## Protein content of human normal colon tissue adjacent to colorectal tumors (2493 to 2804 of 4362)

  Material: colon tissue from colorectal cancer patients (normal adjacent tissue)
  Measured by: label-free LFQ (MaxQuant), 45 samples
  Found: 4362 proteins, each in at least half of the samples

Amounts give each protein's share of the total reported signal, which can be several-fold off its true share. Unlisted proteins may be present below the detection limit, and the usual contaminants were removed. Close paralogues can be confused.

| rank | gene | name | amount (ppm) |
| --- | --- | --- | --- |
| 2493 | ENOPH1 | Enolase-phosphatase E1 | 56 |
| 2494 | LAMA2 | Laminin subunit alpha-2 | 56 |
| 2495 | TXN2 | Thioredoxin, mitochondrial | 56 |
| 2496 | MBNL1 | Muscleblind-like protein 1 | 56 |
| 2497 | DOP1B | Protein DOP1B | 56 |
| 2498 | ZYX | Zyxin | 56 |
| 2499 | ACSF3 | Malonate--CoA ligase ACSF3, mitochondrial | 56 |
| 2500 | NDUFV3 | NADH dehydrogenase [ubiquinone] flavoprotein 3, mitochondrial | 56 |
| 2501 | SEPTIN10 | Septin-10 | 56 |
| 2502 | EGFR | Epidermal growth factor receptor | 56 |
| 2503 | EXOC4 | Exocyst complex component 4 | 56 |
| 2504 | VWA1 | von Willebrand factor A domain-containing protein 1 | 56 |
| 2505 | TBCD | Tubulin-specific chaperone D | 56 |
| 2506 | AGO2 | Protein argonaute-2 | 56 |
| 2507 | PAXX | Protein PAXX | 56 |
| 2508 | SMARCC1 | SWI/SNF complex subunit SMARCC1 | 56 |
| 2509 | SKIC8 | Superkiller complex protein 8 | 56 |
| 2510 | C7 | Complement component C7 | 56 |
| 2511 | PEF1 | Peflin | 56 |
| 2512 | SNCG | Gamma-synuclein | 56 |
| 2513 | MATN2 | Matrilin-2 | 56 |
| 2514 | CASP3 | Caspase-3 | 56 |
| 2515 | WDR11 | WD repeat-containing protein 11 | 56 |
| 2516 | DST | Dystonin | 56 |
| 2517 | PRNP | Major prion protein | 55 |
| 2518 | TUBB4A | Tubulin beta-4A chain | 55 |
| 2519 | NHLRC2 | NHL repeat-containing protein 2 | 55 |
| 2520 | DIMT1 | Dimethyladenosine transferase | 55 |
| 2521 | STAG2 | Cohesin subunit SA-2 | 55 |
| 2522 | HLA-DMB | HLA class II histocompatibility antigen, DM beta chain | 55 |
| 2523 | VBP1 | Prefoldin subunit 3 | 55 |
| 2524 | OLFML1 | Olfactomedin-like protein 1 | 55 |
| 2525 | BRK1 | Protein BRICK1 | 55 |
| 2526 | GGA1 | ADP-ribosylation factor-binding protein GGA1 | 55 |
| 2527 | SRC | Proto-oncogene tyrosine-protein kinase Src | 55 |
| 2528 | SLC35A1 | CMP-sialic acid transporter | 55 |
| 2529 | KPNA6 | Importin subunit alpha-7 | 55 |
| 2530 | YKT6 | Synaptobrevin homolog YKT6 | 55 |
| 2531 | TMEM165 | Putative divalent cation/proton antiporter TMEM165 | 55 |
| 2532 | MYH10 | Myosin-10 | 55 |
| 2533 | CHMP6 | Charged multivesicular body protein 6 | 55 |
| 2534 | FBLIM1 | Filamin-binding LIM protein 1 | 55 |
| 2535 | C8G | Complement component C8 gamma chain | 54 |
| 2536 | SF3B5 | Splicing factor 3B subunit 5 | 54 |
| 2537 | STXBP3 | Syntaxin-binding protein 3 | 54 |
| 2538 | PDE5A | cGMP-specific 3',5'-cyclic phosphodiesterase | 54 |
| 2539 | CYP20A1 | Cytochrome P450 20A1 | 54 |
| 2540 | CORO2A | Coronin-2A | 54 |
| 2541 | SAE1 | SUMO-activating enzyme subunit 1 | 54 |
| 2542 | CALML4 | Calmodulin-like protein 4 | 54 |
| 2543 | BRIX1 | Ribosome biogenesis protein BRX1 homolog | 54 |
| 2544 | SNRNP40 | U5 small nuclear ribonucleoprotein 40 kDa protein | 54 |
| 2545 | BAIAP2L1 | BAR/IMD domain-containing adapter protein 2-like 1 | 54 |
| 2546 | CPOX | Oxygen-dependent coproporphyrinogen-III oxidase, mitochondrial | 54 |
| 2547 | VPS36 | Vacuolar protein-sorting-associated protein 36 | 54 |
| 2548 | PIP4K2C | Phosphatidylinositol 5-phosphate 4-kinase type-2 gamma | 54 |
| 2549 | FYCO1 | FYVE and coiled-coil domain-containing protein 1 | 54 |
| 2550 | TRIP10 | Cdc42-interacting protein 4 | 54 |
| 2551 | GSDMB | Gasdermin-B | 54 |
| 2552 | TIPRL | TIP41-like protein | 54 |
| 2553 | FCSK | L-fucose kinase | 54 |
| 2554 | MRPS22 | Small ribosomal subunit protein mS22 | 54 |
| 2555 | SART3 | Spliceosome associated factor 3, U4/U6 recycling protein | 54 |
| 2556 | SLC67A1 | Solute carrier family 67 member A1 | 54 |
| 2557 | HSBP1 | Heat shock factor-binding protein 1 | 54 |
| 2558 | ADIRF | Adipogenesis regulatory factor | 54 |
| 2559 | CCS | Copper chaperone for superoxide dismutase | 54 |
| 2560 | GIMAP4 | GTPase IMAP family member 4 | 54 |
| 2561 | CD55 | Complement decay-accelerating factor | 54 |
| 2562 | MIA2 | Melanoma inhibitory activity protein 2 | 54 |
| 2563 | NCBP1 | Nuclear cap-binding protein subunit 1 | 54 |
| 2564 | LRPAP1 | Alpha-2-macroglobulin receptor-associated protein | 54 |
| 2565 | BCL2L15 | Bcl-2-like protein 15 | 54 |
| 2566 | TATDN1 | Deoxyribonuclease TATDN1 | 54 |
| 2567 | ELF3 | ETS-related transcription factor Elf-3 | 54 |
| 2568 | GALNT12 | Polypeptide N-acetylgalactosaminyltransferase 12 | 54 |
| 2569 | CPQ | Carboxypeptidase Q | 54 |
| 2570 | NELFCD | Negative elongation factor C/D | 54 |
| 2571 | MOGAT2 | 2-acylglycerol O-acyltransferase 2 | 54 |
| 2572 | PIN1 | Peptidyl-prolyl cis-trans isomerase NIMA-interacting 1 | 54 |
| 2573 | WAS | Actin nucleation-promoting factor WAS | 54 |
| 2574 | CFL2 | Cofilin-2 | 53 |
| 2575 | TIMM10 | Mitochondrial import inner membrane translocase subunit Tim10 | 53 |
| 2576 | ADGRE5 | Adhesion G protein-coupled receptor E5 | 53 |
| 2577 | TJP3 | Tight junction protein ZO-3 | 53 |
| 2578 | IAH1 | Isoamyl acetate-hydrolyzing esterase 1 homolog | 53 |
| 2579 | WDR82 | WD repeat-containing protein 82 | 53 |
| 2580 | TIMMDC1 | Complex I assembly factor TIMMDC1, mitochondrial | 53 |
| 2581 | MTARC2 | Mitochondrial amidoxime reducing component 2 | 53 |
| 2582 | APPL2 | DCC-interacting protein 13-beta | 53 |
| 2583 | GALK2 | N-acetylgalactosamine kinase | 53 |
| 2584 | CLMN | Calmin | 53 |
| 2585 | MYG1 | MYG1 exonuclease | 53 |
| 2586 | LYN | Tyrosine-protein kinase Lyn | 53 |
| 2587 | PGM2L1 | Glucose 1,6-bisphosphate synthase | 53 |
| 2588 | SRSF6 | Serine/arginine-rich splicing factor 6 | 53 |
| 2589 | BAK1 | Bcl-2 homologous antagonist/killer | 53 |
| 2590 | ISG15 | Ubiquitin-like protein ISG15 | 53 |
| 2591 | NENF | Neudesin | 53 |
| 2592 | PXN | Paxillin | 53 |
| 2593 | PDCL3 | Phosducin-like protein 3 | 53 |
| 2594 | TUBGCP2 | Gamma-tubulin complex component 2 | 53 |
| 2595 | SWAP70 | Switch-associated protein 70 | 53 |
| 2596 | STIM1 | Stromal interaction molecule 1 | 53 |
| 2597 | ELANE | Neutrophil elastase | 53 |
| 2598 | WNK2 | Serine/threonine-protein kinase WNK2 | 53 |
| 2599 | DDX46 | Probable ATP-dependent RNA helicase DDX46 | 53 |
| 2600 | FAF2 | FAS-associated factor 2 | 53 |
| 2601 | SATB2 | DNA-binding protein SATB2 | 53 |
| 2602 | THRAP3 | Thyroid hormone receptor-associated protein 3 | 53 |
| 2603 | NMI | N-myc-interactor | 53 |
| 2604 | FGL2 | Fibroleukin | 53 |
| 2605 | NUP155 | Nuclear pore complex protein Nup155 | 53 |
| 2606 | PROCR | Endothelial protein C receptor | 52 |
| 2607 | GMPR2 | GMP reductase 2 | 52 |
| 2608 | NECTIN1 | Nectin-1 | 52 |
| 2609 | RAD23A | UV excision repair protein RAD23 homolog A | 52 |
| 2610 | CDS2 | Phosphatidate cytidylyltransferase 2 | 52 |
| 2611 | FMO5 | Flavin-containing monooxygenase 5 | 52 |
| 2612 | H6PD | GDH/6PGL endoplasmic bifunctional protein | 52 |
| 2613 | PRKAA1 | 5'-AMP-activated protein kinase catalytic subunit alpha-1 | 52 |
| 2614 | NRDC | Nardilysin | 52 |
| 2615 | FAHD2A/FAHD2B | Oxaloacetate tautomerase FAHD2A, mitochondrial | 52 |
| 2616 | ANKFY1 | Rabankyrin-5 | 52 |
| 2617 | ERGIC3 | Endoplasmic reticulum-Golgi intermediate compartment protein 3 | 52 |
| 2618 | COMMD9 | COMM domain-containing protein 9 | 52 |
| 2619 | PPM1G | Protein phosphatase 1G | 52 |
| 2620 | FN3K | Fructosamine-3-kinase | 52 |
| 2621 | NADSYN1 | Glutamine-dependent NAD(+) synthetase | 52 |
| 2622 | GOLGA2 | Golgin subfamily A member 2 | 52 |
| 2623 | VPS37B | Vacuolar protein sorting-associated protein 37B | 52 |
| 2624 | SMPDL3B | Acid sphingomyelinase-like phosphodiesterase 3b | 52 |
| 2625 | TMX4 | Thioredoxin-related transmembrane protein 4 | 52 |
| 2626 | EXOC2 | Exocyst complex component 2 | 52 |
| 2627 | CUL2 | Cullin-2 | 52 |
| 2628 | DNAJA4 | DnaJ homolog subfamily A member 4 | 52 |
| 2629 | GPHN | Gephyrin | 52 |
| 2630 | RAVER1 | Ribonucleoprotein PTB-binding 1 | 52 |
| 2631 | HDGFL2 | Hepatoma-derived growth factor-related protein 2 | 52 |
| 2632 | PTBP3 | Polypyrimidine tract-binding protein 3 | 52 |
| 2633 | MCM5 | DNA replication licensing factor MCM5 | 51 |
| 2634 | PRPF3 | U4/U6 small nuclear ribonucleoprotein Prp3 | 51 |
| 2635 | SLC44A4 | Choline transporter-like protein 4 | 51 |
| 2636 | CLPTM1 | Putative lipid scramblase CLPTM1 | 51 |
| 2637 | RRP12 | RRP12-like protein | 51 |
| 2638 | EPB41L1 | Band 4.1-like protein 1 | 51 |
| 2639 | COPS3 | COP9 signalosome complex subunit 3 | 51 |
| 2640 | COL28A1 | Collagen alpha-1(XXVIII) chain | 51 |
| 2641 | ITM2C | Integral membrane protein 2C | 51 |
| 2642 | P4HA1 | Prolyl 4-hydroxylase subunit alpha-1 | 51 |
| 2643 | PDZD11 | PDZ domain-containing protein 11 | 51 |
| 2644 | SGCD | Delta-sarcoglycan | 51 |
| 2645 | SLFN5 | Schlafen family member 5 | 51 |
| 2646 | AAMDC | Mth938 domain-containing protein | 51 |
| 2647 | PHLDB1 | Pleckstrin homology-like domain family B member 1 | 51 |
| 2648 | RTCA | RNA 3'-terminal phosphate cyclase | 51 |
| 2649 | DNAJC9 | DnaJ homolog subfamily C member 9 | 51 |
| 2650 | CHD4 | Chromodomain-helicase-DNA-binding protein 4 | 51 |
| 2651 | TXNRD2 | Thioredoxin reductase 2, mitochondrial | 51 |
| 2652 | SMU1 | WD40 repeat-containing protein SMU1 | 51 |
| 2653 | TIMM8A | Mitochondrial import inner membrane translocase subunit Tim8 A | 51 |
| 2654 | PLAA | Phospholipase A-2-activating protein | 51 |
| 2655 | NUP205 | Nuclear pore complex protein Nup205 | 51 |
| 2656 | SEPHS1 | Selenide, water dikinase 1 | 51 |
| 2657 | CBX1 | Chromobox protein homolog 1 | 51 |
| 2658 | CRYZL1 | Quinone oxidoreductase-like protein 1 | 51 |
| 2659 | ADRM1 | Proteasomal ubiquitin receptor ADRM1 | 50 |
| 2660 | NUP93 | Nuclear pore complex protein Nup93 | 50 |
| 2661 | SEC24D | Protein transport protein Sec24D | 50 |
| 2662 | BCL2L13 | Bcl-2-like protein 13 | 50 |
| 2663 | FAM136A | Protein FAM136A | 50 |
| 2664 | CCDC6 | Coiled-coil domain-containing protein 6 | 50 |
| 2665 | SDF4 | 45 kDa calcium-binding protein | 50 |
| 2666 | PPP1R1B | Protein phosphatase 1 regulatory subunit 1B | 50 |
| 2667 | MRPL23 | Large ribosomal subunit protein uL23m | 50 |
| 2668 | CHERP | Calcium homeostasis endoplasmic reticulum protein | 50 |
| 2669 | DDI2 | Protein DDI1 homolog 2 | 50 |
| 2670 | CSNK2A2 | Casein kinase II subunit alpha' | 50 |
| 2671 | VTI1B | Vesicle transport through interaction with t-SNAREs homolog 1B | 50 |
| 2672 | SLC1A4 | Neutral amino acid transporter A | 50 |
| 2673 | TMEM63B | Mechanosensitive cation channel TMEM63B | 50 |
| 2674 | CANT1 | Soluble calcium-activated nucleotidase 1 | 50 |
| 2675 | RDH13 | Retinol dehydrogenase 13 | 50 |
| 2676 | IFI35 | Interferon-induced 35 kDa protein | 50 |
| 2677 | ATP6V1D | V-type proton ATPase subunit D | 50 |
| 2678 | GFM2 | Ribosome-releasing factor 2, mitochondrial | 50 |
| 2679 | ENPP4 | Bis(5'-adenosyl)-triphosphatase ENPP4 | 50 |
| 2680 | TEP1 | Telomerase protein component 1 | 50 |
| 2681 | NUP160 | Nuclear pore complex protein Nup160 | 50 |
| 2682 | MECR | Enoyl-[acyl-carrier-protein] reductase, mitochondrial | 50 |
| 2683 | STRBP | Spermatid perinuclear RNA-binding protein | 50 |
| 2684 | CD163 | Scavenger receptor cysteine-rich type 1 protein M130 | 50 |
| 2685 | CLPX | ATP-dependent clpX-like chaperone, mitochondrial | 50 |
| 2686 | NEK9 | Serine/threonine-protein kinase Nek9 | 50 |
| 2687 | DDC | Aromatic-L-amino-acid decarboxylase | 50 |
| 2688 | MCM7 | DNA replication licensing factor MCM7 | 50 |
| 2689 | PPIP5K2 | Inositol hexakisphosphate and diphosphoinositol-pentakisphosphate kinase 2 | 50 |
| 2690 | METTL26 | Methyltransferase-like 26 | 49 |
| 2691 | GOSR1 | Golgi SNAP receptor complex member 1 | 49 |
| 2692 | LY75 | Lymphocyte antigen 75 | 49 |
| 2693 | USP24 | Ubiquitin carboxyl-terminal hydrolase 24 | 49 |
| 2694 | PTGS1 | Prostaglandin G/H synthase 1 | 49 |
| 2695 | MMP14 | Matrix metalloproteinase-14 | 49 |
| 2696 | SELENOF | Selenoprotein F | 49 |
| 2697 | EPB41 | Protein 4.1 | 49 |
| 2698 | TP53I11 | Tumor protein p53-inducible protein 11 | 49 |
| 2699 | CD36 | Platelet glycoprotein 4 | 49 |
| 2700 | UBE2J1 | Ubiquitin-conjugating enzyme E2 J1 | 49 |
| 2701 | GALNT1 | Polypeptide N-acetylgalactosaminyltransferase 1 | 49 |
| 2702 | OPTN | Optineurin | 49 |
| 2703 | GLUL | Glutamine synthetase | 49 |
| 2704 | NAA10 | N-alpha-acetyltransferase 10 | 49 |
| 2705 | OAS2 | 2'-5'-oligoadenylate synthase 2 | 49 |
| 2706 | MCEE | Methylmalonyl-CoA epimerase, mitochondrial | 49 |
| 2707 | SERPINA4 | Kallistatin | 49 |
| 2708 | MB | Myoglobin | 49 |
| 2709 | NDUFAF4 | NADH dehydrogenase [ubiquinone] 1 alpha subcomplex assembly factor 4 | 49 |
| 2710 | NUP62 | Nuclear pore glycoprotein p62 | 49 |
| 2711 | PTCD3 | Small ribosomal subunit protein mS39 | 49 |
| 2712 | WDR18 | WD repeat-containing protein 18 | 49 |
| 2713 | MACROD1 | ADP-ribose glycohydrolase MACROD1 | 49 |
| 2714 | PDS5A | Sister chromatid cohesion protein PDS5 homolog A | 49 |
| 2715 | BID | BH3-interacting domain death agonist | 49 |
| 2716 | FAM98A | Protein FAM98A | 49 |
| 2717 | GNA14 | Guanine nucleotide-binding protein subunit alpha-14 | 49 |
| 2718 | STXBP2 | Syntaxin-binding protein 2 | 49 |
| 2719 | NAT1 | Arylamine N-acetyltransferase 1 | 49 |
| 2720 | SMARCA5 | SWI/SNF-related matrix-associated actin-dependent regulator of chromatin subfamily A member 5 | 49 |
| 2721 | SQSTM1 | Sequestosome-1 | 48 |
| 2722 | PFDN5 | Prefoldin subunit 5 | 48 |
| 2723 | SLTM | SAFB-like transcription modulator | 48 |
| 2724 | PITHD1 | PITH domain-containing protein 1 | 48 |
| 2725 | NUP214 | Nuclear pore complex protein Nup214 | 48 |
| 2726 | SNF8 | Vacuolar-sorting protein SNF8 | 48 |
| 2727 | DNAJC10 | DnaJ homolog subfamily C member 10 | 48 |
| 2728 | FUBP3 | Far upstream element-binding protein 3 | 48 |
| 2729 | ARFIP2 | Arfaptin-2 | 48 |
| 2730 | RAB22A | Ras-related protein Rab-22A | 48 |
| 2731 | PRPF40A | Pre-mRNA-processing factor 40 homolog A | 48 |
| 2732 | LNPK | Endoplasmic reticulum junction formation protein lunapark | 48 |
| 2733 | TCEA3 | Transcription elongation factor A protein 3 | 48 |
| 2734 | TMEM214 | Transmembrane protein 214 | 48 |
| 2735 | MSI2 | RNA-binding protein Musashi homolog 2 | 48 |
| 2736 | SPAG9 | C-Jun-amino-terminal kinase-interacting protein 4 | 48 |
| 2737 | BAG6 | Large proline-rich protein BAG6 | 48 |
| 2738 | ACSL1 | Long-chain-fatty-acid--CoA ligase 1 | 48 |
| 2739 | DCK | Deoxycytidine kinase | 48 |
| 2740 | MUC5B | Mucin-5B | 48 |
| 2741 | TMCO1 | Calcium load-activated calcium channel | 48 |
| 2742 | RANGAP1 | Ran GTPase-activating protein 1 | 48 |
| 2743 | UCHL5 | Ubiquitin carboxyl-terminal hydrolase isozyme L5 | 48 |
| 2744 | SCYL2 | SCY1-like protein 2 | 48 |
| 2745 | NHERF2 | Na(+)/H(+) exchange regulatory cofactor NHE-RF2 | 48 |
| 2746 | NPLOC4 | Nuclear protein localization protein 4 homolog | 48 |
| 2747 | ABCC1 | Multidrug resistance-associated protein 1 | 48 |
| 2748 | PAPOLA | Poly(A) polymerase alpha | 48 |
| 2749 | ATXN10 | Ataxin-10 | 48 |
| 2750 | RAB23 | Ras-related protein Rab-23 | 47 |
| 2751 | HMGCS1 | Hydroxymethylglutaryl-CoA synthase, cytoplasmic | 47 |
| 2752 | VPS26B | Vacuolar protein sorting-associated protein 26B | 47 |
| 2753 | COPS7B | COP9 signalosome complex subunit 7b | 47 |
| 2754 | DRG2 | Developmentally-regulated GTP-binding protein 2 | 47 |
| 2755 | PGP | Glycerol-3-phosphate phosphatase | 47 |
| 2756 | CNOT9 | CCR4-NOT transcription complex subunit 9 | 47 |
| 2757 | GIMAP1 | GTPase IMAP family member 1 | 47 |
| 2758 | TNPO3 | Transportin-3 | 47 |
| 2759 | FUCA2 | Plasma alpha-L-fucosidase | 47 |
| 2760 | RBM4 | RNA-binding protein 4 | 47 |
| 2761 | SPINT1 | Kunitz-type protease inhibitor 1 | 47 |
| 2762 | HDHD2 | Haloacid dehalogenase-like hydrolase domain-containing protein 2 | 47 |
| 2763 | TM9SF1 | Transmembrane 9 superfamily member 1 | 47 |
| 2764 | SPG7 | Mitochondrial inner membrane m-AAA protease component paraplegin | 47 |
| 2765 | ARFGAP2 | ADP-ribosylation factor GTPase-activating protein 2 | 47 |
| 2766 | RBM25 | RNA-binding protein 25 | 47 |
| 2767 | PTPN1 | Tyrosine-protein phosphatase non-receptor type 1 | 47 |
| 2768 | B3GNT3 | N-acetyllactosaminide beta-1,3-N-acetylglucosaminyltransferase 3 | 47 |
| 2769 | COQ7 | NADPH-dependent 3-demethoxyubiquinone 3-hydroxylase, mitochondrial | 47 |
| 2770 | RRAS2 | Ras-related protein R-Ras2 | 47 |
| 2771 | SUPT5H | Transcription elongation factor SPT5 | 47 |
| 2772 | TSPAN15 | Tetraspanin-15 | 47 |
| 2773 | NUDT2 | Bis(5'-nucleosyl)-tetraphosphatase [asymmetrical] | 47 |
| 2774 | HLA-DQB1 | HLA class II histocompatibility antigen, DQ beta 1 chain | 47 |
| 2775 | UBE2G1 | Ubiquitin-conjugating enzyme E2 G1 | 47 |
| 2776 | POLR2C | DNA-directed RNA polymerase II subunit RPB3 | 46 |
| 2777 | LRRC57 | Leucine-rich repeat-containing protein 57 | 46 |
| 2778 | LZIC | Protein LZIC | 46 |
| 2779 | IGHV1-3 | Immunoglobulin heavy variable 1-3 | 46 |
| 2780 | EMC2 | ER membrane protein complex subunit 2 | 46 |
| 2781 | IBA57 | Iron-sulfur cluster assembly factor IBA57, mitochondrial | 46 |
| 2782 | SLC39A14 | Metal cation symporter ZIP14 | 46 |
| 2783 | OCRL | Inositol polyphosphate 5-phosphatase OCRL | 46 |
| 2784 | FCGRT | IgG receptor FcRn large subunit p51 | 46 |
| 2785 | WDR5 | WD repeat-containing protein 5 | 46 |
| 2786 | MRRF | Ribosome-recycling factor, mitochondrial | 46 |
| 2787 | EPS8L2 | Epidermal growth factor receptor kinase substrate 8-like protein 2 | 46 |
| 2788 | PPP6R3 | Serine/threonine-protein phosphatase 6 regulatory subunit 3 | 46 |
| 2789 | UPF2 | Regulator of nonsense transcripts 2 | 46 |
| 2790 | NBAS | NBAS subunit of NRZ tethering complex | 46 |
| 2791 | ST3GAL4 | CMP-N-acetylneuraminate-beta-galactosamide-alpha-2,3-sialyltransferase 4 | 46 |
| 2792 | ST6GALNAC6 | Alpha-N-acetylgalactosaminide alpha-2,6-sialyltransferase 6 | 46 |
| 2793 | MRPS23 | Small ribosomal subunit protein mS23 | 46 |
| 2794 | ARHGAP18 | Rho GTPase-activating protein 18 | 46 |
| 2795 | USP39 | Ubiquitin carboxyl-terminal hydrolase 39 | 46 |
| 2796 | APOL2 | Apolipoprotein L2 | 46 |
| 2797 | DOCK6 | Dedicator of cytokinesis protein 6 | 46 |
| 2798 | PRKRA | Interferon-inducible double-stranded RNA-dependent protein kinase activator A | 46 |
| 2799 | LRRC1 | Leucine-rich repeat-containing protein 1 | 46 |
| 2800 | TMX3 | Protein disulfide-isomerase TMX3 | 46 |
| 2801 | OLFM4 | Olfactomedin-4 | 46 |
| 2802 | IFITM3 | Interferon-induced transmembrane protein 3 | 46 |
| 2803 | COPS8 | COP9 signalosome complex subunit 8 | 46 |
| 2804 | RENBP | N-acylglucosamine 2-epimerase | 46 |